== Beta-glucosidase 42 (BGLU42), Arabidopsis thaliana ==

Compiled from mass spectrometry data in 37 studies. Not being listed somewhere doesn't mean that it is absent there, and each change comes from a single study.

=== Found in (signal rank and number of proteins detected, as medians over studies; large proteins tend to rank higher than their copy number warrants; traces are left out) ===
  leaf  #1200 of 3000 (6 studies, 580 to 2200)
  seedling  #1800 of 4700 (12 studies, middle half 1400 to 2400)
  seedling (Arabidopsis thaliana with Actinacidiphila bryophytorum)  #1400 of 2400 (1 study)
  root  #2500 of 6200 (4 studies, 2400 to 2500)
  whole plant  #2200 of 4600 (5 studies, 1800 to 5600)
  seedling (Arabidopsis thaliana with Actinacidiphila cocklensis)  #1500 of 2400 (1 study)
  leaf epidermis (Arabidopsis thaliana with Fusarium graminearum)  #2100 of 3600 (1 study)
  shoot  #2200 of 4100 (4 studies, 2000 to 2300)
  rosette  #2200 of 4000 (2 studies, 1500 to 3000)
  mature pollen  #2200 of 3700 (1 study)
  cultured cells  #3000 of 5100 (2 studies, 2100 to 3900)
  seed  #5200 of 7800 (1 study)

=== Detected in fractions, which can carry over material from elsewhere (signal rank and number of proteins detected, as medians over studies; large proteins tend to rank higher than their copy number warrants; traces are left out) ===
  seed, monosomes  #530 of 6300 (1 study)
  seed, polysomes  #600 of 5300 (1 study)
  hypocotyl, cytosol  #580 of 2900 (1 study)

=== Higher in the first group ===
  pNHP1 line vs wild type [leaves of 28-day-old Arabidopsis thaliana plants]: 1.7× (n=3)
  pNHP2 line vs wild type [leaves of 28-day-old Arabidopsis thaliana plants]: 1.6× (n=3)
  150 mM NaCl for 2 days vs untreated, in Col-0 [seedlings of Arabidopsis thaliana Col-0]: 7.2× (n=3)
  nitrogen starvation vs control with nitrogen, in atg7 knockout [Arabidopsis thaliana plants]: 1.5× (n=4)

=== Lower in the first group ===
  8 h high light vs normal light [leaves of 5-week-old Arabidopsis thaliana Col-0 plants]: 1.8× (n=4)